== FAM175A – BRCA1-A complex subunit Abraxas in Homo sapiens [D6REL5] ==

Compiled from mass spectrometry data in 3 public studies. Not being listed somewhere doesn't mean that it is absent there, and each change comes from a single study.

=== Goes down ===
human Ff-I01 iPSCs differentiated into hepatocyte-like cells in 2D culture; day 11 of differentiation vs day 0 iPSCs: 1.3× (n=3)
human Ff-I01 iPSCs differentiated into hepatocyte-like cells in 2D culture; day 13 of differentiation vs day 0 iPSCs: 2× (n=3)
human Ff-I01 iPSCs differentiated into hepatocyte-like cells in 2D culture; day 17 of differentiation vs day 0 iPSCs: 1.9× (n=2)
human Ff-I01 iPSCs differentiated into hepatocyte-like cells in 2D culture; day 21 of differentiation vs day 0 iPSCs: 2.2× (n=3)

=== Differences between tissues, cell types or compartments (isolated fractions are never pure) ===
Homo sapiens CD4+ T cells; nucleus vs cytosol, resting cells: 4× higher (n=3)

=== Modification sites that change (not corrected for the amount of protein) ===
S357 phosphorylation (D6REL5): human PANC-1 pancreatic carcinoma cells; vvDD-IL2 vaccinia virus infection vs mock: 2× higher (n=4)